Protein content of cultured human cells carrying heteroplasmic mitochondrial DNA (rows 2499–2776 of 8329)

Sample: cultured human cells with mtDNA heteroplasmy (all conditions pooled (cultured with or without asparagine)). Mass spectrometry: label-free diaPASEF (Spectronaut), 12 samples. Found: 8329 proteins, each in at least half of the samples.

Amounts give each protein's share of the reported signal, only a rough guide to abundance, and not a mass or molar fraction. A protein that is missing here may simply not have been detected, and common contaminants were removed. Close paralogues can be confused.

Periodic tryptophan protein 1 homolog (PWP1) — 65 ppm
Solute carrier family 41 member 3 (SLC41A3) — 65 ppm
Actin-binding LIM protein 3 (ABLIM3) — 65 ppm
U3 small nucleolar ribonucleoprotein protein IMP3 (IMP3) — 65 ppm
DBH-like monooxygenase protein 1 (MOXD1) — 65 ppm
Collagen alpha-1(I) chain (COL1A1) — 64 ppm
Double-strand-break repair protein rad21 homolog (RAD21) — 64 ppm
Cytoplasmic dynein 1 light intermediate chain 1 (DYNC1LI1) — 64 ppm
SH2/SH3 adapter protein NCK1 (NCK1) — 64 ppm
Thymidylate kinase (DTYMK) — 64 ppm
5'-nucleotidase domain-containing protein 2 (NT5DC2) — 64 ppm
Protein S100-A13 (S100A13) — 64 ppm
Oxysterol-binding protein-related protein 3 (OSBPL3) — 64 ppm
Anaphase-promoting complex subunit 1 (ANAPC1) — 64 ppm
Protein LRATD2 (LRATD2) — 64 ppm
WD repeat-containing protein 74 (WDR74) — 64 ppm
CREB-binding protein (CREBBP) — 64 ppm
Disabled homolog 2 (DAB2) — 64 ppm
Exocyst complex component 4 (EXOC4) — 64 ppm
Mitochondrial disaggregase (CLPB) — 64 ppm
cDNA FLJ36858 fis, clone ASTRO2015185, highly similar to POLIOVIRUS RECEPTOR (B3KSS4) — 64 ppm
Zinc phosphodiesterase ELAC protein 2 (ELAC2) — 64 ppm
Malignant T-cell-amplified sequence 1 (MCTS1) — 64 ppm
SNARE-associated protein Snapin (SNAPIN) — 64 ppm
Protein SDA1 homolog (SDAD1) — 64 ppm
Enhancer of mRNA-decapping protein 4 (EDC4) — 64 ppm
Serine/arginine-rich splicing factor 3 (SRSF3) — 64 ppm
DNA repair endonuclease XPF (ERCC4) — 64 ppm
Serine/threonine-protein kinase MRCK beta (CDC42BPB) — 64 ppm
Probable ATP-dependent RNA helicase DHX37 (DHX37) — 64 ppm
Transmembrane prolyl 4-hydroxylase (P4HTM) — 64 ppm
SEC23-interacting protein (SEC23IP) — 63 ppm
GRIP and coiled-coil domain-containing protein 2 (GCC2) — 63 ppm
Polycystin-2 (PKD2) — 63 ppm
Mitochondrial import inner membrane translocase subunit Tim17-B (TIMM17B) — 63 ppm
UDP-N-acetylglucosamine--dolichyl-phosphate N-acetylglucosaminephosphotransferase (DPAGT1) — 63 ppm
Polyglutamine-binding protein 1 (PQBP1) — 63 ppm
Peroxisomal membrane protein 11B (PEX11B) — 63 ppm
SWI/SNF-related matrix-associated actin-dependent regulator of chromatin subfamily D member 2 (SMARCD2) — 63 ppm
Protein S100-A6 (S100A6) — 63 ppm
A-kinase anchor protein 8-like (AKAP8L) — 63 ppm
Importin subunit alpha-5 (KPNA1) — 63 ppm
Smoothelin (SMTN) — 63 ppm
Coronin-7 (CORO7) — 63 ppm
Atypical kinase COQ8B, mitochondrial (COQ8B) — 63 ppm
Cytochrome c oxidase assembly factor 4 homolog, mitochondrial (COA4) — 63 ppm
ADP-dependent glucokinase (ADPGK) — 63 ppm
WW domain-binding protein 11 (WBP11) — 63 ppm
Amphiphysin (AMPH) — 63 ppm
Vesicle transport protein SFT2C (SFT2D3) — 63 ppm
Adenosylhomocysteinase (AHCY) — 63 ppm
PDZ and LIM domain protein 2 (PDLIM2) — 63 ppm
Charged multivesicular body protein 4b (CHMP4B) — 63 ppm
Superkiller complex protein 2 (SKIC2) — 63 ppm
Peripheral plasma membrane protein CASK (CASK) — 63 ppm
Protein FRG1 (FRG1) — 63 ppm
Fumarylacetoacetase (FAH) — 63 ppm
Costars family protein ABRACL (ABRACL) — 63 ppm
Cyclin-Y (CCNY) — 63 ppm
Galectin-3 (LGALS3) — 63 ppm
Helicase MOV-10 (MOV10) — 63 ppm
SURP and G-patch domain-containing protein 2 (SUGP2) — 63 ppm
Tumor susceptibility gene 101 protein (TSG101) — 63 ppm
Rab GDP dissociation inhibitor alpha (GDI1) — 63 ppm
Ras-related protein Rab-5B (RAB5B) — 62 ppm
NIF3-like protein 1 (NIF3L1) — 62 ppm
Spermidine synthase (SRM) — 62 ppm
Microfibrillar-associated protein 1 (MFAP1) — 62 ppm
Omega-amidase NIT2 (NIT2) — 62 ppm
Carbonyl reductase [NADPH] 3 (CBR3) — 62 ppm
RNA-binding protein 27 (RBM27) — 62 ppm
Short-chain specific acyl-CoA dehydrogenase, mitochondrial (ACADS) — 62 ppm
RNA helicase (B4DIS6) — 62 ppm
5-formyltetrahydrofolate cyclo-ligase (MTHFS) — 62 ppm
DnaJ homolog subfamily C member 1 (DNAJC1) — 62 ppm
Small ribosomal subunit protein mS26 (MRPS26) — 62 ppm
Poly(A) polymerase alpha (PAPOLA) — 62 ppm
FK506-binding protein 15 (FKBP15) — 61 ppm
Tubulin-folding cofactor B (TBCB) — 61 ppm
DNA-directed RNA polymerase I subunit RPA43 (POLR1F) — 61 ppm
Gamma-tubulin complex component 2 (TUBGCP2) — 61 ppm
Chitobiosyldiphosphodolichol beta-mannosyltransferase (ALG1) — 61 ppm
Insulin receptor substrate 2 (IRS2) — 61 ppm
Heme A synthase COX15 (COX15) — 61 ppm
Farnesyl pyrophosphate synthase (FDPS) — 61 ppm
Nucleoporin Nup37 (NUP37) — 61 ppm
Leucine-rich repeat-containing protein 57 (LRRC57) — 61 ppm
Two pore channel protein 1 (TPCN1) — 61 ppm
Small ribosomal subunit protein mS40 (MRPS18B) — 61 ppm
Proline-rich protein PRCC (PRCC) — 61 ppm
Pseudouridylate synthase 1 homolog (PUS1) — 61 ppm
Large ribosomal subunit protein uL13m (MRPL13) — 61 ppm
Transgelin-3 (TAGLN3) — 61 ppm
Growth arrest-specific protein 6 (GAS6) — 61 ppm
Pre-mRNA-splicing factor 38A (PRPF38A) — 61 ppm
2-oxoisovalerate dehydrogenase subunit beta, mitochondrial (BCKDHB) — 61 ppm
GPI ethanolamine phosphate transferase 2, catalytic subunit (PIGG) — 61 ppm
Alpha-ketoglutarate-dependent dioxygenase FTO (FTO) — 61 ppm
Ribonuclease H2 subunit C (RNASEH2C) — 61 ppm
General transcription factor IIH subunit 4 (GTF2H4) — 61 ppm
STAM-binding protein (STAMBP) — 60 ppm
Lymphocyte function-associated antigen 3 (CD58) — 60 ppm
Cyclic AMP-responsive element-binding protein 1 (CREB1) — 60 ppm
E3 ubiquitin-protein ligase TRIM32 (TRIM32) — 60 ppm
DDB1- and CUL4-associated factor 7 (DCAF7) — 60 ppm
Nuclear pore complex protein Nup153 (NUP153) — 60 ppm
Sodium-dependent phosphate transporter 2 (SLC20A2) — 60 ppm
Protein numb homolog (NUMB) — 60 ppm
ADP-ribose pyrophosphatase, mitochondrial (NUDT9) — 60 ppm
Large ribosomal subunit protein uL30m (MRPL30) — 60 ppm
Vesicle transport protein SEC20 (BNIP1) — 60 ppm
cDNA FLJ53272, highly similar to Homo sapiens LIM domain 7 (LMO7), mRNA (B7Z8W3) — 60 ppm
Leucine-rich repeat-containing protein 40 (LRRC40) — 60 ppm
Sterol O-acyltransferase 1 (SOAT1) — 60 ppm
UBX domain-containing protein 7 (UBXN7) — 60 ppm
Translin (TSN) — 60 ppm
Muscleblind-like protein 1 (MBNL1) — 60 ppm
Optic atrophy 3 protein (OPA3) — 60 ppm
Sorting nexin-9 (SNX9) — 60 ppm
Inositol 1,4,5-trisphosphate-gated calcium channel ITPR3 (ITPR3) — 60 ppm
FLYWCH-type zinc finger-containing protein 1 (FLYWCH1) — 60 ppm
Alpha-L-iduronidase (IDUA) — 60 ppm
Lysosomal-trafficking regulator (LYST) — 60 ppm
Large ribosomal subunit protein mL43 (MRPL43) — 60 ppm
Cullin-3 (CUL3) — 59 ppm
RNA-binding protein 12B (RBM12B) — 59 ppm
Ubiquitin-like modifier-activating enzyme ATG7 (ATG7) — 59 ppm
ATP-dependent 6-phosphofructokinase, muscle type (PFKM) — 59 ppm
cDNA FLJ77317, highly similar to Homo sapiens retinoblastoma binding protein 7 (RBBP7), mRNA (A8K6A2) — 59 ppm
Probable thioesterase PNKD (PNKD) — 59 ppm
Prefoldin subunit 2 (PFDN2) — 59 ppm
ATP-binding cassette sub-family C member 4 (ABCC4) — 59 ppm
pre-mRNA 3' end processing protein WDR33 (WDR33) — 59 ppm
Armadillo repeat-containing protein 10 (ARMC10) — 59 ppm
MARCKS-related protein (MARCKSL1) — 59 ppm
Activating signal cointegrator 1 complex subunit 3 (ASCC3) — 59 ppm
MYG1 exonuclease (MYG1) — 59 ppm
Protein FAM162A (FAM162A) — 59 ppm
Ubiquitin carboxyl-terminal hydrolase 32 (USP32) — 59 ppm
SWI/SNF-related matrix-associated actin-dependent regulator of chromatin subfamily A member 1 (SMARCA1) — 59 ppm
DNA (cytosine-5)-methyltransferase 1 (DNMT1) — 59 ppm
Tudor-interacting repair regulator protein (NUDT16L1) — 59 ppm
Dual specificity mitogen-activated protein kinase kinase 1 (MAP2K1) — 59 ppm
Nuclear cap-binding protein subunit 3 (NCBP3) — 59 ppm
Adaptin ear-binding coat-associated protein 2 (NECAP2) — 59 ppm
Major prion protein (PRNP) — 59 ppm
Set1/Ash2 histone methyltransferase complex subunit ASH2 (ASH2L) — 59 ppm
Pyridoxal kinase (PDXK) — 59 ppm
Ataxin 2 (ATXN2) — 59 ppm
Cleavage and polyadenylation specificity factor subunit 2 (CPSF2) — 59 ppm
UDP-N-acetylglucosamine--peptide N-acetylglucosaminyltransferase 110 kDa subunit (OGT) — 59 ppm
Protein NDRG1 (NDRG1) — 59 ppm
Adapter SH3BGRL (SH3BGRL) — 59 ppm
CDKN2A-interacting protein (CDKN2AIP) — 59 ppm
Protein PALS1 (PALS1) — 59 ppm
Dystrobrevin alpha (DTNA) — 59 ppm
RNA helicase (hCG_2043426) — 59 ppm
Serine/threonine-protein kinase N2 (PKN2) — 59 ppm
Phosphatidylinositide phosphatase SAC2 (INPP5F) — 59 ppm
Low-density lipoprotein receptor-related protein 10 (LRP10) — 58 ppm
Neutral amino acid transporter A (SLC1A4) — 58 ppm
Oligoribonuclease, mitochondrial (REXO2) — 58 ppm
Major centromere autoantigen B (CENPB) — 58 ppm
ATP-dependent RNA helicase DDX24 (DDX24) — 58 ppm
L-2-hydroxyglutarate dehydrogenase, mitochondrial (L2HGDH) — 58 ppm
Fragile X messenger ribonucleoprotein 1 (FMR1) — 58 ppm
Ras-related protein Rab-3B (RAB3B) — 58 ppm
Melanoma inhibitory activity protein 2 (MIA2) — 58 ppm
N(6)-adenosine-methyltransferase catalytic subunit METTL3 (METTL3) — 58 ppm
NADH dehydrogenase [ubiquinone] flavoprotein 2, mitochondrial (NDUFV2) — 58 ppm
BRI3-binding protein (BRI3BP) — 58 ppm
Poly(A)-specific ribonuclease PARN (PARN) — 58 ppm
Proteasome subunit beta type-7 (PSMB7) — 58 ppm
Tubulin gamma-1 chain (TUBG1) — 58 ppm
Probable RNA-binding protein 19 (RBM19) — 58 ppm
Striatin (STRN) — 58 ppm
Delta-sarcoglycan (SGCD) — 58 ppm
tRNA endonuclease ANKZF1 (ANKZF1) — 58 ppm
NEDD8-activating enzyme E1 catalytic subunit (UBA3) — 58 ppm
E3 ubiquitin-protein ligase TRIM56 (TRIM56) — 58 ppm
Carbohydrate sulfotransferase 3 (CHST3) — 58 ppm
Protein virilizer homolog (VIRMA) — 58 ppm
Protein Njmu-R1 (C17orf75) — 58 ppm
Transmembrane protein 41A (TMEM41A) — 57 ppm
Methylcrotonoyl-CoA carboxylase subunit alpha, mitochondrial (MCCC1) — 57 ppm
Alanine aminotransferase 2 (GPT2) — 57 ppm
thioredoxin-disulfide reductase (Q59ET7) — 57 ppm
Mitochondrial intermediate peptidase (MIPEP) — 57 ppm
Cap-specific mRNA (nucleoside-2'-O-)-methyltransferase 1 (CMTR1) — 57 ppm
NADH dehydrogenase [ubiquinone] 1 alpha subcomplex assembly factor 2 (NDUFAF2) — 57 ppm
E3 ubiquitin-protein ligase BRE1A (RNF20) — 57 ppm
DnaJ homolog subfamily C member 2 (DNAJC2) — 57 ppm
Ribonuclease P protein subunit p40 (RPP40) — 57 ppm
Dynein axonemal heavy chain 8 (DNAH8) — 57 ppm
Ring finger protein 185, isoform CRA_h (RNF185) — 57 ppm
Zinc finger CCCH domain-containing protein 7B (ZC3H7B) — 57 ppm
WD repeat-containing protein 18 (WDR18) — 57 ppm
Choline-phosphate cytidylyltransferase A (PCYT1A) — 57 ppm
Proton-coupled zinc antiporter SLC30A1 (SLC30A1) — 57 ppm
Tropomodulin-2 (TMOD2) — 57 ppm
CCR4-NOT transcription complex subunit 9 (CNOT9) — 57 ppm
Active regulator of SIRT1 (RPS19BP1) — 57 ppm
Coiled-coil domain-containing protein 86 (CCDC86) — 57 ppm
BET1 homolog (BET1) — 57 ppm
A-kinase anchor protein 9 (AKAP9) — 57 ppm
Thioredoxin domain-containing protein 17 (TXNDC17) — 57 ppm
Rho guanine nucleotide exchange factor 7 (ARHGEF7) — 57 ppm
Carboxypeptidase Q (CPQ) — 57 ppm
E3 ubiquitin-protein ligase MARCHF5 (MARCHF5) — 57 ppm
Transcription initiation factor IIA subunit 1 (GTF2A1) — 57 ppm
Zinc finger protein 428 (ZNF428) — 57 ppm
Cation-dependent mannose-6-phosphate receptor (M6PR) — 56 ppm
Intermembrane lipid transfer protein VPS13C (VPS13C) — 56 ppm
Vang-like protein 1 (VANGL1) — 56 ppm
YTH domain-containing family protein 2 (YTHDF2) — 56 ppm
Cullin-2 (CUL2) — 56 ppm
DNA-directed RNA polymerase II subunit RPB1 (POLR2A) — 56 ppm
FMR1 autosomal homolog 2 (FXR2) — 56 ppm
Endophilin-B1 (SH3GLB1) — 56 ppm
U4/U6.U5 small nuclear ribonucleoprotein 27 kDa protein (SNRNP27) — 56 ppm
Cysteine desulfurase (NFS1) — 56 ppm
SR-related and CTD-associated factor 4 (SCAF4) — 56 ppm
N-terminal kinase-like protein (SCYL1) — 56 ppm
Homeobox protein cut-like 1 (CUX1) — 56 ppm
Serine/threonine-protein phosphatase 2A 56 kDa regulatory subunit delta isoform (PPP2R5D) — 56 ppm
Methyl-CpG-binding domain protein 2 (MBD2) — 56 ppm
Dynamin-2 (DNM2) — 56 ppm
Anaphase-promoting complex subunit 7 (ANAPC7) — 56 ppm
1-acyl-sn-glycerol-3-phosphate acyltransferase gamma (AGPAT3) — 56 ppm
GPI-anchor transamidase component PIGU (PIGU) — 56 ppm
Cell division cycle protein 27 homolog (CDC27) — 56 ppm
Ubiquitin carboxyl-terminal hydrolase 13 (USP13) — 56 ppm
Glutamyl-tRNA(Gln) amidotransferase subunit C, mitochondrial (H0YIV9) — 56 ppm
Adenylosuccinate synthetase isozyme 2 (ADSS2) — 56 ppm
Dimethyladenosine transferase 2, mitochondrial (TFB2M) — 56 ppm
Nucleoporin SEH1 (SEH1L) — 56 ppm
Signal-induced proliferation-associated 1-like protein 3 (SIPA1L3) — 56 ppm
Dehydrogenase/reductase SDR family member 7B (DHRS7B) — 56 ppm
MICOS complex subunit MIC13 (MICOS13) — 56 ppm
Pumilio homolog 1 (PUM1) — 56 ppm
Nucleotide exchange factor SIL1 (SIL1) — 56 ppm
Integrator complex subunit 3 (INTS3) — 56 ppm
Vacuolar protein sorting-associated protein 11 homolog (VPS11) — 56 ppm
Tyrosine-protein kinase CSK (CSK) — 56 ppm
GDH/6PGL endoplasmic bifunctional protein (H6PD) — 56 ppm
Sepiapterin reductase (SPR) — 56 ppm
Histone-binding protein RBBP4 (RBBP4) — 55 ppm
Beta-1,4-galactosyltransferase 1 (B4GALT1) — 55 ppm
Paraneoplastic antigen Ma2 (PNMA2) — 55 ppm
Double-stranded RNA-binding protein Staufen homolog 2 (STAU2) — 55 ppm
Bromodomain-containing protein 4 (BRD4) — 55 ppm
Atlastin-2 (ATL2) — 55 ppm
WD repeat-containing protein 82 (WDR82) — 55 ppm
General transcription and DNA repair factor IIH helicase subunit XPD (ERCC2) — 55 ppm
Transformation/transcription domain associated protein (TRRAP) — 55 ppm
Vacuolar protein sorting-associated protein 26C (VPS26C) — 55 ppm
Cyclin-dependent kinase 13 (CDK13) — 55 ppm
Telomere-associated protein RIF1 (RIF1) — 55 ppm
Bax inhibitor 1 (TEGT) — 55 ppm
Cdc42-interacting protein 4 (TRIP10) — 55 ppm
V-type proton ATPase subunit F (ATP6V1F) — 55 ppm
Glyoxalase domain-containing protein 4 (GLOD4) — 55 ppm
E3 ubiquitin-protein ligase Itchy homolog (ITCH) — 55 ppm
Gem-associated protein 5 (GEMIN5) — 55 ppm
Proton-coupled zinc antiporter SLC30A9, mitochondrial (SLC30A9) — 55 ppm
Integrator complex subunit 1 (INTS1) — 55 ppm
Protein disulfide isomerase CRELD2 (CRELD2) — 55 ppm
sn-1-specific diacylglycerol lipase ABHD11 (ABHD11) — 55 ppm
Bromodomain-containing protein 3 (BRD3) — 55 ppm
Nuclear receptor coactivator 5 (NCOA5) — 55 ppm
RNA-binding motif, single-stranded-interacting protein 2 (RBMS2) — 55 ppm
Transmembrane protein 179B (TMEM179B) — 55 ppm
Serine/threonine-protein kinase VRK1 (VRK1) — 55 ppm
Merlin (NF2) — 55 ppm
Switch-associated protein 70 (SWAP70) — 55 ppm
RNA-binding protein 7 (RBM7) — 55 ppm
Ubiquitin-conjugating enzyme E2 D3 (UBE2D3/UBE2D2) — 55 ppm
Exocyst complex component 8 (EXOC8) — 55 ppm